# Mus musculus Grin2b (Glutamate receptor ionotropic, NMDA 2B)

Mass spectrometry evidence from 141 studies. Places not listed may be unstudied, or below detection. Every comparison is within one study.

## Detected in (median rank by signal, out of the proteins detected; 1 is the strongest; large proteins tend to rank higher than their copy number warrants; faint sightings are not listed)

  thalamus — no. 740 of 8800 (1 study)
  medial prefrontal cortex — no. 500 of 2400 (1 study)
  prefrontal cortex — no. 780 of 5600 (4 studies, 560 to 1100)
  hippocampus — no. 730 of 4300 (38 studies, middle half 620 to 1100)
  cerebral cortex — no. 780 of 4800 (14 studies, middle half 490 to 1400)
  cortex — no. 830 of 4200 (1 study)
  striatum — no. 1100 of 5200 (8 studies, middle half 820 to 1200)
  brain — no. 1100 of 5400 (35 studies, middle half 810 to 1800)
  frontal cortex — no. 1300 of 5400 (2 studies, 770 to 1800)
  olfactory bulb — no. 1100 of 3600 (3 studies, 980 to 1600)
  hippocampal graft (Homo sapiens with Mus musculus) — no. 1900 of 7600 (1 study)
  nucleus accumbens — no. 920 of 1900 (1 study)
  hippocampal slice culture — no. 950 of 1800 (1 study)
  mixed forebrain culture — no. 1400 of 3300 (1 study)
  dentate gyrus — no. 1700 of 3800 (2 studies, 1600 to 1700)
  hippocampal neurons — no. 2500 of 7300 (2 studies, 2000 to 3000)
  hippocampal CA pyramidal cell layer — no. 1900 of 3800 (1 study)
  motor cortex — no. 1400 of 2100 (1 study)
  dentate gyrus granule cell layer — no. 2000 of 3700 (1 study)
  cortical GFP-negative cells — no. 2400 of 4700 (1 study)
  cortical neurons — no. 2600 of 5500 (4 studies, 1400 to 3800)
  cultured hippocampal neurons — no. 2400 of 4400 (1 study)
  cortico-hippocampal neurons — no. 2300 of 3800 (1 study)
  hypothalamus — no. 3100 of 6300 (5 studies, 2000 to 4600)
  cortical neurons (Mus musculus with West Nile virus) — no. 2900 of 4800 (1 study)
  primary neurons — no. 4000 of 9200 (1 study)
  forebrain excitatory neurons — no. 3200 of 4700 (1 study)
  spinal cord — no. 4000 of 6900 (1 study)

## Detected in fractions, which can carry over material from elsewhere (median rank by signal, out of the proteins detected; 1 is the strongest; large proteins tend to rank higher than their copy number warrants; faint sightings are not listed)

  prefrontal cortex, synaptic membranes — no. 190 of 3100 (1 study)
  forebrain, integral membranes — no. 160 of 1900 (1 study)
  brain, membranes — no. 240 of 3900 (3 studies, 190 to 910)
  hippocampus, synaptic membranes — no. 210 of 2900 (1 study)
  brain, synaptic vesicles — no. 250 of 3100 (1 study)
  hippocampus, FACS-sorted mossy fiber synaptosomes — no. 230 of 2400 (1 study)
  brain, synaptoneurosomes — no. 310 of 4300 (1 study)
  hippocampus, autophagic vesicles — no. 250 of 1800 (1 study)
  cerebral cortex, synaptoneurosomes — no. 450 of 5500 (2 studies, 320 to 580)
  striatum, synaptic membranes — no. 390 of 2700 (2 studies, 310 to 470)
  hippocampus, synaptosomes — no. 530 of 4800 (5 studies, 330 to 730)
  brain, synaptosomes — no. 360 of 1800 (1 study)
  cerebral cortex, synaptosomes — no. 740 of 6400 (2 studies, 380 to 1100)
  striatum synaptosomes, synaptosomes — no. 480 of 2500 (1 study)
  hippocampus, P2 membrane fraction — no. 540 of 2900 (1 study)
  synaptosomes — no. 580 of 3000 (1 study)
  striatum, synaptosomes — no. 990 of 7800 (1 study)
  frontal cortex, synaptosomes — no. 710 of 2800 (1 study)
  cerebral cortex, cytosol — no. 2400 of 8200 (1 study)

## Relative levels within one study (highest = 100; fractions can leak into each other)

  brain 100, liver 28, kidney 18
  hippocampus 100, cerebral cortex 88, cerebellum 9
  brain 100, liver 30, kidney 22
  hippocampus 100, frontal cortex 77, olfactory bulb 52, striatum 44, down to cerebellum 3

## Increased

  brain of C57BL/6J mice | 4 weeks vs 1 week of age | 1.7x (n=9)

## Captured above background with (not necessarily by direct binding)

  streptavidin pull-downs of biotinylated proteins from mouse cortical neurons | PSD95 turboID vs cytosolic turboID | 9.3x (n=2)
  streptavidin pull-downs of biotinylated proteins from mouse cortical neurons | PSD95 turboID vs no turboID | 16x (n=2)
  BioID streptavidin pull-downs from cultured mouse cortical neurons | PSD95 BioID pull-down vs luciferase BioID control | 3.1x (n=3)
  biotinylated proteins captured from hippocampal CA1 pyramidal neurons of mice | PSD95 intrabody-TurboID vs control TurboID, wild-type mice, 1 month | 6x (n=4)
  biotinylated proteins captured from hippocampal CA1 pyramidal neurons of mice | PSD95 intrabody-TurboID vs control TurboID, AppNL-G-F mice, 1 month | 3.7x (n=4)
  biotinylated proteins captured from hippocampal CA1 pyramidal neurons of mice | PSD95 intrabody-TurboID vs control TurboID, wild-type mice, 6 months | 4.5x (n=4)
  biotinylated proteins captured from hippocampal CA1 pyramidal neurons of mice | PSD95 intrabody-TurboID vs control TurboID, AppNL-G-F mice, 6 months | 4.4x (n=4); this study has 3 more such comparisons
  anti-FLAG pull-downs from hippocampus of P150 mice | PSD95-FLAG pull-down vs no-FLAG control | 140x (n=3)
  streptavidin pull-downs from somatosensory cortex of Tlx3-Cre mice (layer 5 IT neurons) | PSD-targeted TurboID vs no TurboID | 53x (n=2)
  streptavidin pull-downs from somatosensory cortex of Tlx3-Cre mice (layer 5 IT neurons) | PSD-targeted TurboID vs cytoplasmic TurboID | 10x (n=3)
  streptavidin pull-downs from somatosensory cortex of Sim1-Cre mice (layer 5 PT neurons) | PSD-targeted TurboID vs no TurboID | 30x (n=2)
  streptavidin pull-downs from somatosensory cortex of Sim1-Cre mice (layer 5 PT neurons) | PSD-targeted TurboID vs cytoplasmic TurboID | 8.3x (n=3)

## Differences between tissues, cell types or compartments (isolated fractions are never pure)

  Mus musculus | brain capillary fraction vs whole brain lysate | 3.5x lower (n=4)
  Mus musculus | isolated brain endothelial cells vs full brain tissue | 5.3x lower (n=4)
  Mus musculus synaptic membranes | cerebellum vs hippocampus, males | 9.1x lower (n=4)
  Mus musculus | cerebellum vs frontal cortex | 26x lower (n=8)
  Mus musculus | GFP-positive interneurons vs GFP-negative cells, both sham | 2.3x higher (n=6)
  Mus musculus | kidney vs brain | 5.7x lower (n=2)
  Mus musculus | kidney vs brain | 4.6x lower (n=2)
  Mus musculus | liver vs brain | 3.5x lower (n=2)
  Mus musculus | liver vs brain | 3.4x lower (n=2)

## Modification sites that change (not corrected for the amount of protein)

  S1061 phosphorylation (Q01097): cortex of 4-6 week-old mice | TrkC D240A;D242A knock-in vs wild type | 1.4x lower (n=4)
  S1088 phosphorylation (Q01097): cultured hippocampal neurons from mouse embryos (DIV21) | high KCl (56 mM, 5 min) vs low KCl (5.6 mM, 5 min) | 2.7x lower (n=4)
  S1088 phosphorylation (Q01097): hippocampus of adult male C57BL/6N mice | pilocarpine-induced status epilepticus vs mock treatment, both 24 h after, diazepam given to both | 1.4x higher (n=4)
  S1095 phosphorylation (Q01097): cultured hippocampal neurons from mouse embryos (DIV21) | high KCl (56 mM, 5 min) vs low KCl (5.6 mM, 5 min) | 4.8x lower (n=4)
  S1095 phosphorylation (Q01097): hippocampus of 4-week-old mice | TrkC D240A;D242A knock-in vs wild type | 1.6x higher (n=4)
  S1116 phosphorylation (Q01097): cultured hippocampal neurons from mouse embryos (DIV21) | high KCl (56 mM, 5 min) vs low KCl (5.6 mM, 5 min) | 1.4x lower (n=4)
  S1255 phosphorylation (Q01097): cultured hippocampal neurons from mouse embryos (DIV21) | high KCl (56 mM, 5 min) vs low KCl (5.6 mM, 5 min) | 1.6x higher (n=4)
  S1284 phosphorylation (Q01097): cultured hippocampal neurons from mouse embryos (DIV21) | high KCl (56 mM, 5 min) vs low KCl (5.6 mM, 5 min) | 1.9x lower (n=4)
  S1374 phosphorylation (Q01097): hippocampus of 4-week-old mice | TrkC D240A;D242A knock-in vs wild type | 1.4x higher (n=4)
  S1476+S1477 phosphorylation (Q01097): cortex of 4-6 week-old mice | TrkC D240A;D242A knock-in vs wild type | 1.5x higher (n=4)
  S1477 phosphorylation (Q01097): cultured hippocampal neurons from mouse embryos (DIV21) | high KCl (56 mM, 5 min) vs low KCl (5.6 mM, 5 min) | 1.6x higher (n=4)
  S940 phosphorylation (Q01097): cultured hippocampal neurons from mouse embryos (DIV21) | high KCl (56 mM, 5 min) vs low KCl (5.6 mM, 5 min) | 1.7x lower (n=4)
  T1183 phosphorylation (Q01097): cortex of 4-6 week-old mice | TrkC D240A;D242A knock-in vs wild type | 1.7x higher (n=4)
  T1183 phosphorylation (Q01097): cultured hippocampal neurons from mouse embryos (DIV21) | high KCl (56 mM, 5 min) vs low KCl (5.6 mM, 5 min) | 4x lower (n=4)
  T1183 phosphorylation (Q01097): hippocampus of 4-week-old mice | TrkC D240A;D242A knock-in vs wild type | 1.5x higher (n=4)
  T1408 phosphorylation (Q01097): cortex of 4-6 week-old mice | TrkC D240A;D242A knock-in vs wild type | 1.5x higher (n=4)
  T942 phosphorylation (Q01097): cultured hippocampal neurons from mouse embryos (DIV21) | high KCl (56 mM, 5 min) vs low KCl (5.6 mM, 5 min) | 2x lower (n=4)
  Y1039 phosphorylation (Q01097): cultured hippocampal neurons from mouse embryos (DIV21) | high KCl (56 mM, 5 min) vs low KCl (5.6 mM, 5 min) | 2x lower (n=4)
  Y1252 phosphorylation (Q01097): hippocampus of adult male C57BL/6N mice | pilocarpine-induced status epilepticus vs mock treatment, both 24 h after, diazepam given to both | 1.3x lower (n=4)
  Y1369 phosphorylation (Q01097): hippocampus of adult male C57BL/6N mice | pilocarpine-induced status epilepticus vs mock treatment, both 4 h after, diazepam given to both | 1.4x lower (n=4)